Title: Os05g0508300 protein (Os05g0508300) in Oryza sativa [Q6L4X7]

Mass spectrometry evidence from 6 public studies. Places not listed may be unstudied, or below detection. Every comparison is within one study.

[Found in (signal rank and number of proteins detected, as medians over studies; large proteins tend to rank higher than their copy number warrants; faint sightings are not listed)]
- shoot (Oryza sativa with Rhizoctonia solani)  #1000 of 4300 (1 study)
- shoot  #1100 of 4300 (1 study)
- seedling  #1400 of 4200 (1 study)
- leaf  #3000 of 7700 (4 studies, 1700 to 5800)

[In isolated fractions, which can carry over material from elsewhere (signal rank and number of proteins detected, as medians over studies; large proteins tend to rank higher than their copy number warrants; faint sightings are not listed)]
- shoot, extracellular vesicles (Oryza sativa with Rhizoctonia solani)  #440 of 3300 (1 study)
- shoot, extracellular vesicles  #600 of 3900 (1 study)

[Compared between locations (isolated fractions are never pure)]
- seed vs leaf — Oryza sativa — 4.6× lower (n=3)